== Rattus norvegicus Hebp2 Heme-binding protein 2 ==

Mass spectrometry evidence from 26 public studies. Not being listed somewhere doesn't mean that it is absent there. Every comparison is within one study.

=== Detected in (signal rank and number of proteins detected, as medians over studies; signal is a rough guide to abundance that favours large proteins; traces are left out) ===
• trigeminal ganglion  #580 of 4800 (1 study)
• cerebellar white matter  #840 of 4900 (1 study)
• spinal cord  #1200 of 6700 (2 studies, 1000 to 1400)
• cochlea  #700 of 2000 (1 study)
• PC12 cells  #970 of 3900 (1 study)
• spinal dorsal horn  #690 of 1700 (1 study)
• cultured neuronal cells  #1900 of 6300 (1 study)
• submandibular gland  #1800 of 4700 (1 study)
• cardiomyocytes  #2400 of 4700 (2 studies)
• cerebellum molecular layer  #2800 of 5100 (1 study)
• hippocampus  #3400 of 6800 (4 studies, 2000 to 4000)
• frontal cortex  #3200 of 5800 (2 studies, 2600 to 3800)
• heart primordium  #3900 of 7200 (1 study)
• primitive heart tube  #4000 of 7100 (1 study)
• neurointermediate lobe of pituitary  #4500 of 7400 (2 studies, 3800 to 5100)
• NR8383 cells  #4100 of 6000 (1 study)
• bone marrow mesenchymal stromal cells  #4600 of 7300 (1 study)
• INS-1E cells  #6800 of 10000 (1 study)

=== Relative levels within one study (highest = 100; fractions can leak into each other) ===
• angiotumoroids 100, tumor cell spheroids 61, microvascular fragment spheroids 45
• fractions of INS-1E cells: cytoplasm 100, whole 20, membranes 1

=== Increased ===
• angiotumoroids of primary rat breast tumor cells co-cultured with adipose-derived microvascular fragments in low-attachment culture vs spheroids of rat adipose-derived microvascular fragments grown in low-attachment culture | angiotumoroid (tumor cells plus microvascular fragments) vs microvascular fragment spheroid | 2.3× (n=4)
• neonatal rat ventricular myocytes in culture | Tbx18 transduction vs GFP transduction | 1.6× (n=5)

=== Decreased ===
• colonic epithelial cells isolated from male Wistar Munich rats | bile acid diet (1% w/w, 10 days) vs control diet | 1.4× (n=5)

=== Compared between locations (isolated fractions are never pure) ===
• Rattus norvegicus INS-1E cells | cytoplasm vs total lysate | 3.8× higher (n=3)